Title: SGSM1, Small G protein signaling modulator 1 in Homo sapiens

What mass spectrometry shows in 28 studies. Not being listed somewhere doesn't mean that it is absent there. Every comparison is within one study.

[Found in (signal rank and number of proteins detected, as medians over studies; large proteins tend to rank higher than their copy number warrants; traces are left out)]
- CA1 region of hippocampus — no. 1000 of 5300 (1 study)
- perirhinal cortex — no. 1100 of 4900 (1 study)
- pheochromocytoma cells — no. 1000 of 3600 (1 study)
- entorhinal cortex — no. 1700 of 4800 (1 study)
- white matter — no. 1800 of 4700 (2 studies, 760 to 2800)
- heart left ventricle — no. 1400 of 2500 (1 study)
- right atrium — no. 2400 of 5200 (1 study)
- cerebral cortex — no. 2300 of 4200 (2 studies, 680 to 3800)
- parietal cortex — no. 2200 of 3700 (1 study)
- brain — no. 2600 of 5100 (1 study)
- hippocampus — no. 2400 of 4200 (3 studies, 1200 to 2600)
- prefrontal cortex — no. 3500 of 8500 (1 study)
- temporal cortex — no. 2700 of 4800 (2 studies, 2500 to 2800)
- iPSC-derived cortical neurons — no. 2600 of 4600 (1 study)
- temporal lobe — no. 2400 of 3800 (1 study)
- substantia nigra — no. 3100 of 5000 (2 studies)
- pancreatic islets — no. 3800 of 6900 (1 study)
- NB1 cells — no. 3900 of 6700 (1 study)
- hippocampal graft (Homo sapiens with Mus musculus) — no. 4400 of 7600 (1 study)
- MDA-MB-231 cells — no. 5900 of 9400 (1 study)
- MDA-MB-468 cells — no. 7200 of 11000 (1 study)

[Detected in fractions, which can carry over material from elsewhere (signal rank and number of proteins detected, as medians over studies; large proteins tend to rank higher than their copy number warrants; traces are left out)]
- angular gyrus, sarkosyl-insoluble fraction — no. 1700 of 7500 (1 study)

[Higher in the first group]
- Ngn2-induced neurons (18 days) vs hiPSCs, in human hiPSC-derived Ngn2-induced neurons vs human hiPSCs: 14× (n=2)
- Sertoli cell only syndrome vs obstructive azoospermia with normal spermatogenesis, in formalin-fixed paraffin-embedded testis biopsies from men with azoospermia: 1.8× (n=9)

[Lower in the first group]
- invasive carcinoma vs FOXJ1-negative epithelium, in laser-microdissected epithelial cells from human fallopian tube lesions and high-grade serous carcinoma: 2× (n=6)
- cerebral amyloid angiopathy vs non-demented controls (Braak 0-3), in frontal cortex tissue homogenates from human donors: 1.8× (n=5)
- squamous cell carcinoma vs adenocarcinoma, in early-stage non-small cell lung cancer tumours: 1.4× (n=32)
- ALKAL2 (24 h) vs untreated, in human NB1 neuroblastoma cells: 1.4× (n=2)
- reconditioning with whole blood vs decellularized, in tissue-engineered human veins: 2× (n=15)

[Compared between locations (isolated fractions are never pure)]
- islets vs exocrine tissue, non-pregnant, in Homo sapiens: 4.2× higher (n=6)